Title: Escherichia coli xdhB (Putative xanthine dehydrogenase FAD-binding subunit XdhB)

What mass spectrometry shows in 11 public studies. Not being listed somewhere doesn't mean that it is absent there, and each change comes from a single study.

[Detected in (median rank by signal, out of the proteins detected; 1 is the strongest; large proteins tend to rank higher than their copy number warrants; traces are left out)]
• cultured cells; rank 1100 of 2000 (9 studies, middle half 890 to 1600)
• biofilm; rank 1700 of 2600 (1 study)

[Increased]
• Escherichia coli clinical strain MS14387 cells | human serum vs RPMI medium, 2 h | 1.9-fold (n=6)

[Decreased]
• Escherichia coli W3110 Δrha cells carrying a rhamnose-inducible expression vector, grown in LB | periplasmic hGH production (DsbA signal peptide) vs empty vector | quantified only in empty vector (n=3)
• Escherichia coli W3110 Δrha cells carrying a rhamnose-inducible expression vector, grown in LB | periplasmic hGH production (Hbp signal peptide) vs empty vector | quantified only in empty vector (n=3)
• Escherichia coli W3110 Δrha cells carrying a rhamnose-inducible expression vector, grown in LB | periplasmic hGH production (OmpA signal peptide) vs empty vector | quantified only in empty vector (n=3)
• Escherichia coli ATCC 25922 grown to early stationary phase in Mueller-Hinton broth | nitroxoline-resistant mutant M1 vs wild type | 1.7-fold (n=4)
• Escherichia coli ATCC 25922 grown to early stationary phase in Mueller-Hinton broth | nitroxoline-resistant mutant M10 vs wild type | 2.9-fold (n=4)
• Escherichia coli BW25113 cells grown in Mueller Hinton broth, stationary phase | tolC ybjP double deletion vs wild type, stationary phase | 3.1-fold (n=3)